Ubald2, UBA-like domain-containing protein 2, Mus musculus

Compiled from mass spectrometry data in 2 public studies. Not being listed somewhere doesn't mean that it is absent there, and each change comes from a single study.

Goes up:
CD8+ T cells from wild-type mice; Foxk1 knockout vs wild type, CD3/CD28 stimulation for 24 h: 1.9× (n=4)

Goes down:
quiescent primary lung fibroblasts from mice, grown to confluence in culture; 450 mOsm/l medium vs 350 mOsm/l control, both at 37 °C: 2× (n=2)
quiescent primary lung fibroblasts from mice, grown to confluence in culture; 32 °C vs 37 °C, both in 350 mOsm/l medium: 2.1× (n=2)